## Rattus norvegicus Col3a1 Collagen alpha-1(III) chain [P13941]

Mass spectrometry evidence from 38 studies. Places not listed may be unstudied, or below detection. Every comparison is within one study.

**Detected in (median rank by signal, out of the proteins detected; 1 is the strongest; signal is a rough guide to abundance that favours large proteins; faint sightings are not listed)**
tendon — rank 3 of 220 (1 study)
cardiomyocyte-neuron co-culture — rank 110 of 2500 (1 study)
biotube graft — rank 99 of 1600 (1 study)
cardiac fibroblasts — rank 240 of 2800 (1 study)
skin — rank 130 of 780 (1 study)
bone marrow mesenchymal stromal cells — rank 520 of 7300 (1 study)
submandibular gland — rank 440 of 4700 (1 study)
cerebrospinal fluid — rank 190 of 730 (2 studies, 140 to 240)
periodontal ligament — rank 190 of 600 (1 study)
skeletal muscle — rank 660 of 2600 (2 studies, 320 to 1000)
Sertoli cells — rank 950 of 4400 (1 study)
lung — rank 1100 of 5100 (3 studies, 1000 to 2000)
cardiomyocytes — rank 1100 of 3500 (4 studies, 390 to 2000)
atrial cardiomyocytes — rank 1400 of 4400 (1 study)
spermatocytes — rank 1800 of 4300 (1 study)
testis — rank 1800 of 4200 (2 studies, 1600 to 2000)
primitive heart tube — rank 2400 of 7100 (1 study)
spermatids — rank 1900 of 4200 (1 study)
heart — rank 2300 of 4600 (5 studies, 1100 to 3600)
trigeminal ganglion — rank 2600 of 4800 (1 study)
astrocytes — rank 2300 of 3700 (1 study)
PC12 cells — rank 2500 of 3900 (1 study)
kidney — rank 3900 of 6500 (2 studies, 3300 to 4400)
right atrium — rank 3900 of 5700 (1 study)
neurointermediate lobe of pituitary — rank 5400 of 7800 (1 study)

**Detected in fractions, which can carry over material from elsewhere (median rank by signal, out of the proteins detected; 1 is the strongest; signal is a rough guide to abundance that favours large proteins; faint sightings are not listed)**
neonatal ventricular myocytes, culture medium — rank 7 of 620 (1 study)
L6 myoblasts, membranes — rank 40 of 6200 (1 study)
cardiomyocytes, membranes and myofilaments — rank 150 of 1500 (1 study)
C6 cells, culture medium — rank 96 of 630 (1 study)

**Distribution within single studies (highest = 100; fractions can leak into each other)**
skeletal muscle 100, lung 22, testis 10, kidney 4

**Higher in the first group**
MCAO with 7 days reperfusion vs sham, in right cerebral cortex of adult rats: 2x (n=4)
doxorubicin vs saline, in hearts of young Sprague-Dawley rats, males and females pooled: 2.5x (n=6)
Tbx18 transduction vs GFP transduction, in neonatal rat ventricular myocytes in culture: 2x (n=5)

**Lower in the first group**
4 h after reperfusion vs early time point, with ischemic preconditioning, in left ventricular myocardium of adult male Sprague-Dawley rats: 1.5x (n=8)
1 day of differentiation vs undifferentiated myoblasts, in membrane-enriched fraction of rat L6 myoblast cell line differentiated into myotubes: 1.5x (n=3)
3 days of differentiation vs undifferentiated myoblasts, in membrane-enriched fraction of rat L6 myoblast cell line differentiated into myotubes: 2.4x (n=3)
7-day myotubes vs undifferentiated myoblasts, in membrane-enriched fraction of rat L6 myoblast cell line differentiated into myotubes: 3.7x (n=3)
6 h after oleic acid vs before treatment, in lung tissue of rats: 1.6x (n=3)

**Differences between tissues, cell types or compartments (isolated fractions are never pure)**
kidney vs lung, in Rattus norvegicus: 5.5x lower (n=8, technical repeats)
lung vs kidney, in Rattus norvegicus: 4.2x higher (n=4)
leg muscle vs kidney, in Rattus norvegicus: 24x higher (n=4)
testis vs kidney, in Rattus norvegicus: 2.4x higher (n=4)